Bos taurus MGST3 (Glutathione S-transferase 3, mitochondrial)

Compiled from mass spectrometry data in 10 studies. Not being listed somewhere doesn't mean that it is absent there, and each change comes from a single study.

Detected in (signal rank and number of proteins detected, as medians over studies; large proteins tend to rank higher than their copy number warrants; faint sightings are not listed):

  liver [#220 of 720 (1 study)]
  granulosa cells [#960 of 4100 (1 study)]
  cerebral cortex [#610 of 1200 (1 study)]
  kidney [#1300 of 5200 (1 study)]
  blastocyst [#1200 of 2300 (1 study)]
  arcuate nucleus [#1900 of 4300 (1 study)]
  myoblasts [#2100 of 4800 (1 study)]
  rumen epithelium [#1700 of 3000 (1 study)]

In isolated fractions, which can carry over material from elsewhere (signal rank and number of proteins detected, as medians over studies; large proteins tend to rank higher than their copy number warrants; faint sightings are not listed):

  heart, mitochondria [#420 of 3500 (1 study)]

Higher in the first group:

  primary bovine myoblast lines derived from skeletal muscle and expanded in culture | conventional differentiation medium vs undifferentiated myoblasts in myoblast medium | 1.6x (n=2)

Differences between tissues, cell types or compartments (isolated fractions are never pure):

  insoluble fraction of lens cortex fiber cells from bovine lenses | outer cortex region 1 vs outer cortex region 2 | 2.1x lower (n=4)